Ring finger protein 26 (Rnf26) in Rattus norvegicus

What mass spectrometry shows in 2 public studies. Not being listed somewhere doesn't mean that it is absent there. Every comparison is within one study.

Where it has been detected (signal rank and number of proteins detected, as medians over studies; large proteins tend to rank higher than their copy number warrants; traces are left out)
INS-1E cells; rank 3800 of 10000 (1 study)

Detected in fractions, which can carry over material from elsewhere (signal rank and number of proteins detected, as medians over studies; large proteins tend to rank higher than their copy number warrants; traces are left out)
INS-1E cells, membranes; rank 2300 of 9300 (1 study)

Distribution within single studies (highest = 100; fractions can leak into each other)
fractions of INS-1E cells: membranes 100, whole 59, nucleus 54

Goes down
3 days of differentiation vs undifferentiated myoblasts, in membrane-enriched fraction of rat L6 myoblast cell line differentiated into myotubes: 1.7x (n=3)
7-day myotubes vs undifferentiated myoblasts, in membrane-enriched fraction of rat L6 myoblast cell line differentiated into myotubes: 2.4x (n=3)